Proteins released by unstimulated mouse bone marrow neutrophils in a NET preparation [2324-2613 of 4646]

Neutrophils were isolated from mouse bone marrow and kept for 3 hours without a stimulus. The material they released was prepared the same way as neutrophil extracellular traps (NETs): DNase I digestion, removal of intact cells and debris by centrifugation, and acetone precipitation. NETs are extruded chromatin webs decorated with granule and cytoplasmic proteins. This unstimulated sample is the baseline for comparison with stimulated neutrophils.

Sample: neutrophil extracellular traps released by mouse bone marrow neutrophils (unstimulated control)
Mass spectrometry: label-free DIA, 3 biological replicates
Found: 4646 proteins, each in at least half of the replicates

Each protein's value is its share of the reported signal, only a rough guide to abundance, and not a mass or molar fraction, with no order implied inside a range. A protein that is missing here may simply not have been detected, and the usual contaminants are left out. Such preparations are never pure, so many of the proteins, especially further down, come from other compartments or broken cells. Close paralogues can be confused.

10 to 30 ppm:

| Gene name | Name | Annotated in |
| --- | --- | --- |
| 1700010I14Rik | RIKEN cDNA 1700010I14 gene |  |
| Aak1 | AP2-associated protein kinase 1 | cell membrane and membrane |
| Adprs | ADP-ribosylhydrolase ARH3 | nucleus and cytoplasm |
| Agfg2 | Arf-GAP domain and FG repeat-containing protein 2 |  |
| Ahnak | AHNAK nucleoprotein (desmoyokin) |  |
| Akap13 | A-kinase anchor protein 13 | cytoplasm and cytosol |
| Akap8 | A-kinase anchor protein 8 | nucleus and nucleolus |
| Akr1c13 | Aldo-keto reductase family 1 member C13 |  |
| Akr7a2 | Aflatoxin B1 aldehyde reductase member 2 | mitochondrion and Golgi |
| Aldh1a2 | Retinal dehydrogenase 2 | cytoplasm |
| Amy1 | Alpha-amylase 1 | secreted |
| Ankrd17 | Ankyrin repeat domain-containing protein 17 | cytoplasm and nucleus |
| Ano6 | Anoctamin-6 | cell membrane |
| Ap1s1 | AP-1 complex subunit sigma-1A | Golgi and cytoplasmic vesicle membrane |
| Apoe | Apolipoprotein E | secreted and extracellular space |
| Arhgef18 | Rho guanine nucleotide exchange factor 18 | cytoplasm and cytoskeleton |
| Arhgef7 | Rho guanine nucleotide exchange factor 7 | cell junction and focal adhesion |
| Arl3 | ADP-ribosylation factor-like protein 3 | Golgi and cytoplasm |
| Arl6ip1 | ADP-ribosylation factor-like protein 6-interacting protein 1 | endomembrane system and endoplasmic reticulum |
| Ate1 | Arginyl-tRNA--protein transferase 1 | nucleus and cytoplasm |
| Atp11b | Phospholipid-transporting ATPase IF | recycling endosome membrane and early endosome |
| Atp1a3 | Sodium/potassium-transporting ATPase subunit alpha-3 | cell membrane |
| Atp1b3 | Sodium/potassium-transporting ATPase subunit beta-3 | apical cell membrane and basolateral cell membrane |
| Atp5f1c | ATP synthase F(1) complex subunit gamma, mitochondrial | mitochondrion |
| Atxn2 | Ataxin-2 | cytoplasm |
| Bag1 | BAG family molecular chaperone regulator 1 | nucleus and cytoplasm |
| Bcap31 | B-cell receptor-associated protein 31 | endoplasmic reticulum |
| Bcl7b | B-cell CLL/lymphoma 7 protein family member B |  |
| Bco1 | Beta,beta-carotene 15,15'-dioxygenase | cytoplasm and cytosol |
| Bod1l | Biorientation of chromosomes in cell division protein 1-like 1 | chromosome |
| Bola1 | BolA-like protein 1 | mitochondrion |
| Bpnt1 | 3'(2'),5'-bisphosphate nucleotidase 1 |  |
| Brcc3 | Lys-63-specific deubiquitinase BRCC36 | nucleus and cytoplasm |
| C1qbp | Complement component 1 Q subcomponent-binding protein, mitochondrial | mitochondrion and nucleus |
| Camk2g | Calcium/calmodulin-dependent protein kinase type II subunit gamma | sarcoplasmic reticulum membrane |
| Carnmt1 | Carnosine N-methyltransferase | cytoplasm and cytosol |
| Cc2d1b | Coiled-coil and C2 domain-containing protein 1B | nucleus |
| Ccdc171 | Coiled-coil domain-containing protein 171 |  |
| Ccdc43 | Coiled-coil domain-containing protein 43 |  |
| Ccm2 | Cerebral cavernous malformations protein 2 homolog | cytoplasm |
| Ccr1 | C-C chemokine receptor type 1 | cell membrane |
| Ccz1 | Vacuolar fusion protein CCZ1 homolog | lysosome |
| Cd300lf | CMRF35-like molecule 1 | cell membrane |
| Cd37 | Leukocyte antigen CD37 | cell membrane |
| Cdc42se1 | CDC42 small effector protein 1 | cytoplasm and cytoskeleton |
| Chtop | Chromatin target of PRMT1 protein | nucleus and nucleolus |
| Ciao1 | Probable cytosolic iron-sulfur protein assembly protein CIAO1 | cytoplasm |
| Cip2a | Protein CIP2A | cytoplasm and chromosome |
| Cmbl | Carboxymethylenebutenolidase homolog | cytoplasm and cytosol |
| Cmtm7 | CKLF-like MARVEL transmembrane domain-containing protein 7 | membrane |
| Cnot7 | CCR4-NOT transcription complex subunit 7 | nucleus and cytoplasm |
| Coasy | Bifunctional coenzyme A synthase | cytoplasm and mitochondrion |
| Cog6 | Conserved oligomeric Golgi complex subunit 6 | Golgi |
| Cog7 | Conserved oligomeric Golgi complex subunit 7 | Golgi |
| Cox5a | Cytochrome c oxidase subunit 5A, mitochondrial | mitochondrion |
| Cracdl | Capping protein inhibiting regulator of actin like |  |
| Crip1 | Cysteine-rich protein 1 |  |
| Ctnna2 | Catenin alpha-2 | cell membrane and cytoplasm |
| Ctr9 | RNA polymerase-associated protein CTR9 homolog | nucleus |
| Ctsh | Pro-cathepsin H | lysosome |
| Cul4a | Cullin-4A |  |
| Cul5 | Cullin-5 | nucleus |
| Daglb | Diacylglycerol lipase-beta | cell membrane |
| Dck | Deoxycytidine kinase | nucleus |
| Dcun1d1 | DCN1-like protein 1 | nucleus and cytoplasm |
| Ddx60 | DExD/H box helicase 60 |  |
| Dhx16 | RNA helicase |  |
| Dhx29 | ATP-dependent RNA helicase DHX29 | cytoplasm |
| Dhx36 | ATP-dependent DNA/RNA helicase DHX36 | nucleus and cytoplasm |
| Diaph2 | Protein diaphanous homolog 2 |  |
| Dis3 | Exosome complex exonuclease RRP44 | cytoplasm and nucleus |
| Dlat | Dihydrolipoyllysine-residue acetyltransferase component of pyruvate dehydrogenase complex, mitochondrial | mitochondrion |
| Dlgap4 | Disks large-associated protein 4 | membrane |
| Dlst | Dihydrolipoyllysine-residue succinyltransferase component of 2-oxoglutarate dehydrogenase complex, mitochondrial | mitochondrion and nucleus |
| Dock10 | Dedicator of cytokinesis protein 10 | nucleus and cytoplasm |
| Dph7 | Diphthine methyltransferase |  |
| Dpp4 | Dipeptidyl peptidase 4 | secreted and cell membrane |
| Dpp8 | Dipeptidyl peptidase 8 | cytoplasm |
| Dpysl2 | Dihydropyrimidinase-related protein 2 | cytoplasm and cytosol |
| Drg1 | Developmentally-regulated GTP-binding protein 1 | nucleus and cytoplasm |
| Eea1 | Early endosome antigen 1 | cytoplasm and early endosome membrane |
| Eed | Polycomb protein EED | nucleus and chromosome |
| Eefsec | Selenocysteine-specific elongation factor | cytoplasm and nucleus |
| Ehbp1l1 | EH domain-binding protein 1-like protein 1 | endosome and recycling endosome |
| Eif2b3 | Translation initiation factor eIF2B subunit gamma |  |
| Eif2b4 | Translation initiation factor eIF2B subunit delta | cytoplasm and cytosol |
| Elp1 | Elongator complex protein 1 | cytoplasm and nucleus |
| Epb41 | Protein 4.1 | nucleus and cytoplasm |
| Epb41l2 | Band 4.1-like protein 2 | cytoplasm and cytoskeleton |
| Ercc6l | DNA excision repair protein ERCC-6-like | chromosome and centromere |
| Exoc8 | Exocyst complex component 8 | cytoplasm and perinuclear region |
| Exosc2 | Exosome complex component RRP4 | cytoplasm and nucleus |
| Exosc6 | Exosome complex component MTR3 | cytoplasm and nucleus |
| Exosc7 | Exosome complex exonuclease RRP42 | nucleus and nucleolus |
| Exosc8 | Exosome complex component RRP43 | cytoplasm and nucleus |
| Exosc9 | Exosome complex component RRP45 | cytoplasm and nucleus |
| Fam32a | Protein FAM32A | nucleus |
| Fbxo30 | F-box only protein 30 |  |
| Fcn2 | Ficolin-2 | secreted |
| Fcsk | L-fucose kinase |  |
| Fga | Fibrinogen alpha chain | secreted |
| Fgfr1op2 | FGFR1 oncogene partner 2 homolog | cytoplasm |
| Fli1 | Friend leukemia integration 1 transcription factor | nucleus |
| Fntb | Protein farnesyltransferase subunit beta |  |
| Fubp3 | Far upstream element (FUSE) binding protein 3 |  |
| Fuca1 | Tissue alpha-L-fucosidase | lysosome |
| Gcc1 | GRIP and coiled-coil domain-containing protein 1 | cytoplasm and Golgi |
| Gid8 | Glucose-induced degradation protein 8 homolog | cytoplasm and nucleus |
| Gins3 | DNA replication complex GINS protein PSF3 | nucleus and chromosome |
| Gnl1 | Guanine nucleotide-binding protein-like 1 |  |
| Golim4 | Golgi integral membrane protein 4 | Golgi and endosome membrane |
| Gorasp2 | Golgi reassembly-stacking protein 2 | Golgi and endoplasmic reticulum |
| Gp1bb | Platelet glycoprotein Ib beta chain | membrane |
| Gss | Glutathione synthetase |  |
| Gstt2 | Glutathione S-transferase theta-2 | cytoplasm and cytosol |
| Haao | 3-hydroxyanthranilate 3,4-dioxygenase | cytoplasm and cytosol |
| Hadhb | Trifunctional enzyme subunit beta, mitochondrial | mitochondrion and endoplasmic reticulum |
| Hat1 | Histone acetyltransferase type B catalytic subunit | nucleus and mitochondrion |
| Hdc | Histidine decarboxylase |  |
| Hibch | 3-hydroxyisobutyryl-CoA hydrolase, mitochondrial | mitochondrion |
| Hip1 | Huntingtin-interacting protein 1 | cytoplasm and nucleus |
| Hs1bp3 | HCLS1-binding protein 3 |  |
| Htt | Huntingtin | cytoplasm and nucleus |
| Ik | Protein Red | nucleus and nucleoplasm |
| Ints11 | Integrator complex subunit 11 | nucleus and cytoplasm |
| Ints3 | Integrator complex subunit 3 | nucleus and cytoplasm |
| Ints7 | Integrator complex subunit 7 | nucleus and chromosome |
| Irf3 | Interferon regulatory factor 3 | cytoplasm and nucleus |
| Itch | E3 ubiquitin-protein ligase Itchy | cell membrane and cytoplasm |
| Itgb1 | Integrin beta-1 | cell membrane and cell projection |
| Itgb3 | Integrin beta-3 | cell membrane and cell projection |
| Itpk1 | Inositol-tetrakisphosphate 1-kinase |  |
| Kif2a | Kinesin-like protein KIF2A | cytoplasm and cytoskeleton |
| Kntc1 | Kinetochore-associated protein 1 | cytoplasm and nucleus |
| Lipe | Hormone-sensitive lipase | cell membrane and membrane |
| Lsm1 | U6 snRNA-associated Sm-like protein LSm1 | cytoplasm and p-body |
| Lsm2 | U6 snRNA-associated Sm-like protein LSm2 | nucleus |
| Lyst | Lysosomal-trafficking regulator | cytoplasm |
| Man2c1 | Alpha-mannosidase 2C1 | cytoplasm |
| Mbnl3 | Muscleblind-like protein 3 | nucleus and cytoplasm |
| Mbp | Myelin basic protein | myelin membrane and cytoplasm |
| Mcmbp | Mini-chromosome maintenance complex-binding protein | nucleus |
| Mcrip1 | Mapk-regulated corepressor-interacting protein 1 | nucleus and cytoplasm |
| Me2 | NAD-dependent malic enzyme, mitochondrial | mitochondrion |
| Mier1 | Mesoderm induction early response protein 1 | nucleus |
| Mrc1 | Macrophage mannose receptor 1 | endosome membrane and cell membrane |
| Mtdh | Protein LYRIC | endoplasmic reticulum and nucleus |
| Mtmr12 | Myotubularin-related protein 12 | cytoplasm and sarcoplasmic reticulum |
| Mybbp1a | Myb-binding protein 1A | nucleus and nucleolus |
| Naglu | Alpha-N-acetylglucosaminidase |  |
| Naip6/Naip2 | Baculoviral IAP repeat-containing protein 1f |  |
| Napg | Gamma-soluble NSF attachment protein | membrane and Golgi |
| Ncam1 | Neural cell adhesion molecule 1 | cell membrane |
| Ncbp3 | Nuclear cap-binding protein subunit 3 | nucleus and cytoplasm |
| Ncoa5 | Nuclear receptor coactivator 5 | nucleus |
| Nedd4l | E3 ubiquitin-protein ligase NEDD4-like | cytoplasm and Golgi |
| Nek7 | Serine/threonine-protein kinase Nek7 | nucleus and cytoplasm |
| Nelfa | Negative elongation factor A | nucleus |
| Nfyc | Nuclear transcription factor Y subunit gamma | nucleus |
| Nipsnap3b | Protein NipSnap homolog 3B | cytoplasm and cytosol |
| Nln | Neurolysin, mitochondrial | mitochondrion and cytoplasm |
| Npc1 | NPC intracellular cholesterol transporter 1 | late endosome membrane and lysosome |
| Nr3c1 | Glucocorticoid receptor | cytoplasm and nucleus |
| Nucb1 | Nucleobindin-1 | Golgi and cytoplasm |
| Nxf1 | Nuclear RNA export factor 1 | nucleus and nucleoplasm |
| Optn | Optineurin | cytoplasm and perinuclear region |
| Oxr1 | Oxidation resistance protein 1 | mitochondrion and nucleus |
| Paf1 | RNA polymerase II-associated factor 1 homolog | nucleus |
| Papss1 | Bifunctional 3'-phosphoadenosine 5'-phosphosulfate synthase 1 |  |
| Parg | Poly(ADP-ribose) glycohydrolase | nucleus |
| Pbk | Lymphokine-activated killer T-cell-originated protein kinase |  |
| Pdhb | Pyruvate dehydrogenase E1 component subunit beta, mitochondrial | mitochondrion |
| Pdlim1 | PDZ and LIM domain protein 1 | cytoplasm and cytoskeleton |
| Pdxdc1 | Pyridoxal-dependent decarboxylase domain-containing protein 1 |  |
| Pfkfb1/Pfkfb4 | 6-phosphofructo-2-kinase/fructose-2,6-bisphosphatase 1 |  |
| Pgghg | Protein-glucosylgalactosylhydroxylysine glucosidase |  |
| Pithd1 | PITH domain-containing protein 1 | cytoplasm |
| Pls1 | Plastin-1 | cytoplasm and cell projection |
| Pold2 | DNA polymerase delta subunit 2 | nucleus |
| Poldip3 | Polymerase delta-interacting protein 3 | nucleus and cytoplasm |
| Polr2m | Polymerase (RNA) II (DNA directed) polypeptide M |  |
| Ppil4 | Peptidyl-prolyl cis-trans isomerase-like 4 | nucleus |
| Ppip5k2 | Inositol hexakisphosphate and diphosphoinositol-pentakisphosphate kinase 2 | cytoplasm and cytosol |
| Ppp1r14b | Protein phosphatase 1 regulatory subunit 14B | cytoplasm |
| Ppp6r2 | Serine/threonine-protein phosphatase 6 regulatory subunit 2 | cytoplasm |
| Prkar2a | cAMP-dependent protein kinase type II-alpha regulatory subunit | cytoplasm and cell membrane |
| Prpf38b | Pre-mRNA-splicing factor 38B | nucleus |
| Psd4 | PH and SEC7 domain-containing protein 4 | cell membrane and cell projection |
| Psip1 | PC4 and SFRS1-interacting protein | nucleus |
| Psmf1 | Proteasome inhibitor PI31 subunit | cytoplasm and endoplasmic reticulum |
| Ptgs1 | Prostaglandin G/H synthase 1 | microsome membrane and endoplasmic reticulum |
| Q8C708 | Transmembrane protein C16orf54 homolog | membrane |
| Q8WUR0 | Protein C19orf12 homolog | mitochondrion and endoplasmic reticulum |
| Rab19 | Ras-related protein Rab-19 | cell membrane |
| Rab31 | Ras-related protein Rab-31 | early endosome and Golgi |
| Rab3gap1 | Rab3 GTPase-activating protein catalytic subunit | cytoplasm and endoplasmic reticulum |
| Rae1 | mRNA export factor | cytoplasm and nucleus |
| Ralgapa1 | Ral GTPase-activating protein subunit alpha-1 | cytoplasm and nucleus |
| Ramac | RNA guanine-N7 methyltransferase activating subunit | nucleus |
| Ranbp10 | Ran-binding protein 10 | cytoplasm and nucleus |
| Rasgrp4 | RAS guanyl-releasing protein 4 | cytoplasm and cell membrane |
| Rbbp5 | Retinoblastoma-binding protein 5 | nucleus |
| Rbck1 | RanBP-type and C3HC4-type zinc finger-containing protein 1 |  |
| Rbm17 | Splicing factor 45 | nucleus |
| Rbm5 | RNA-binding protein 5 | nucleus |
| Riok3 | Serine/threonine-protein kinase RIO3 | cytoplasm |
| Rnasel | 2-5A-dependent ribonuclease | cytoplasm and mitochondrion |
| Rpl22l1 | Ribosomal protein eL22-like 1 |  |
| Rps6kb1 | Ribosomal protein S6 kinase beta-1 | cytoplasm and synapse |
| Rrp1b | Ribosomal RNA processing protein 1 homolog B | nucleus and nucleolus |
| Rtf1 | RNA polymerase-associated protein RTF1 homolog | nucleus and nucleoplasm |
| Runx1 | Runt-related transcription factor 1 | nucleus |
| Scaf8 | SR-related and CTD-associated factor 8 | nucleus |
| Scyl2 | SCY1-like protein 2 | cytoplasmic vesicle and clathrin-coated vesicle |
| Sdcbp | Syntenin-1 | cell junction and focal adhesion |
| Sdhb | Succinate dehydrogenase [ubiquinone] iron-sulfur subunit, mitochondrial | mitochondrion |
| Sec24b | SEC24 homolog B, COPII coat complex component |  |
| Selenof | Selenoprotein F | endoplasmic reticulum |
| Sell | L-selectin | cell membrane |
| Sema4a | Semaphorin-4A | cell membrane |
| Sema4d | Semaphorin-4D | cell membrane |
| Serpina1d | Alpha-1-antitrypsin 1-4 | secreted |
| Sh3bp2 | SH3 domain-binding protein 2 |  |
| Shcbp1 | SHC SH2 domain-binding protein 1 | midbody and cytoplasm |
| Shmt2 | Serine hydroxymethyltransferase, mitochondrial | mitochondrion and cytoplasm |
| Shoc2 | Leucine-rich repeat protein SHOC-2 | cytoplasm and nucleus |
| Sirt2 | NAD-dependent protein deacetylase sirtuin-2 | nucleus and cytoplasm |
| Skic3 | Superkiller complex protein 3 | cytoplasm and nucleus |
| Slain2 | SLAIN motif-containing protein 2 | cytoplasm and cytoskeleton |
| Slc4a1ap | Solute carrier family 4 (anion exchanger), member 1, adaptor protein |  |
| Sltm | SAFB-like transcription modulator | nucleus |
| Smarcc1 | SWI/SNF complex subunit SMARCC1 | nucleus and cytoplasm |
| Smndc1 | Survival of motor neuron-related-splicing factor 30 | nucleus and cajal body |
| Snx17 | Sorting nexin-17 | cytoplasm and early endosome |
| Snx20 | Sorting nexin-20 | early endosome membrane and cell membrane |
| Sphk2 | Sphingosine kinase 2 | lysosome and cytoplasm |
| Srek1 | Splicing regulatory glutamine/lysine-rich protein 1 | nucleus |
| Srpk2 | SRSF protein kinase 2 | cytoplasm and nucleus |
| Ssh2 | Protein phosphatase Slingshot homolog 2 | cytoplasm and cytoskeleton |
| Stard10 | START domain-containing protein 10 | cell projection and cilium |
| Stfa3 | Stefin-3 | cytoplasm |
| Strbp | Spermatid perinuclear RNA-binding protein | cytoplasm and cytoskeleton |
| Strip1 | Striatin-interacting protein 1 | cytoplasm |
| Sumo3 | Small ubiquitin-related modifier 3 | cytoplasm and nucleus |
| Supt4h1a/Supt4h1b | Transcription elongation factor SPT4-A | nucleus |
| Syap1 | Synapse-associated protein 1 | cytoplasm and perinuclear region |
| Sympk | Symplekin | cytoplasm and cytoskeleton |
| Syngr1 | Synaptogyrin-1 | cytoplasmic vesicle and secretory vesicle |
| Tbc1d17 | TBC1 domain family member 17 | cytoplasmic vesicle and autophagosome |
| Tbc1d22a | TBC1 domain family member 22A |  |
| Tbc1d9b | TBC1 domain family member 9B | membrane |
| Tbce | Tubulin-specific chaperone E | cytoplasm and cytoskeleton |
| Tbk1 | Serine/threonine-protein kinase TBK1 | cytoplasm |
| Tcof1 | Treacle protein | nucleus and nucleolus |
| Tfip11 | Tuftelin-interacting protein 11 | cytoplasm and nucleus |
| Thoc1 | THO complex subunit 1 | nucleus and nucleoplasm |
| Thoc6 | THO complex subunit 6 homolog | nucleus |
| Thumpd3 | tRNA (guanine(6)-N(2))-methyltransferase THUMP3 | cytoplasm |
| Tial1 | Nucleolysin TIAR | nucleus and cytoplasm |
| Tinagl1 | Tubulointerstitial nephritis antigen-like | secreted |
| Tmem30a | Cell cycle control protein 50A | membrane and cell membrane |
| Toe1 | Target of EGR1 protein 1 | nucleus and nucleolus |
| Tradd | Tumor necrosis factor receptor type 1-associated DEATH domain protein | nucleus and cytoplasm |
| Trappc10 | Trafficking protein particle complex subunit 10 | Golgi |
| Trappc12 | Trafficking protein particle complex subunit 12 | endoplasmic reticulum and nucleus |
| Trappc13 | Trafficking protein particle complex subunit 13 |  |
| Trappc4 | Trafficking protein particle complex subunit 4 | postsynaptic cell membrane and Golgi |
| Trim12c | Tripartite motif-containing protein 5 |  |
| Trim25 | E3 ubiquitin/ISG15 ligase TRIM25 | cytoplasm and stress granule |
| Tssc4 | U5 small nuclear ribonucleoprotein TSSC4 | nucleus and cytoplasm |
| Ttll12 | Tubulin--tyrosine ligase-like protein 12 | cytoplasm and midbody |
| Tubb2a/Tubb2b | Tubulin beta-2A chain | cytoplasm and cytoskeleton |
| Tubgcp4 | Gamma-tubulin complex component 4 | cytoplasm and cytoskeleton |
| Tufm | Elongation factor Tu, mitochondrial | mitochondrion |
| Txnip | Thioredoxin-interacting protein | cytoplasm |
| Ube2f | NEDD8-conjugating enzyme UBE2F |  |
| Ubfd1 | Ubiquitin domain-containing protein UBFD1 |  |
| Ubl4a | Ubiquitin-like protein 4A | cytoplasm and cytosol |
| Usp19 | Ubiquitin carboxyl-terminal hydrolase 19 | endoplasmic reticulum |
| Usp24 | Ubiquitin carboxyl-terminal hydrolase 24 |  |
| Usp25 | Ubiquitin carboxyl-terminal hydrolase 25 | cytoplasm and nucleus |
| Vps11 | Vacuolar protein sorting-associated protein 11 homolog | late endosome membrane and lysosome |
| Vps26c | Vacuolar protein sorting-associated protein 26C | endosome |
| Vps33a | Vacuolar protein sorting-associated protein 33A | cytoplasmic vesicle and late endosome membrane |
| Vps45 | Vacuolar protein sorting-associated protein 45 | Golgi and endosome membrane |
| Vti1b | Vesicle transport through interaction with t-SNAREs homolog 1B | early endosome membrane and late endosome membrane |
| Washc2 | WASH complex subunit 2 | early endosome membrane and cell membrane |
| Washc5 | WASH complex subunit 5 | cytoplasm and cytosol |
| Wdr4 | tRNA (guanine-N(7)-)-methyltransferase non-catalytic subunit WDR4 | nucleus and chromosome |
| Zw10 | Centromere/kinetochore protein zw10 homolog | cytoplasm and endoplasmic reticulum |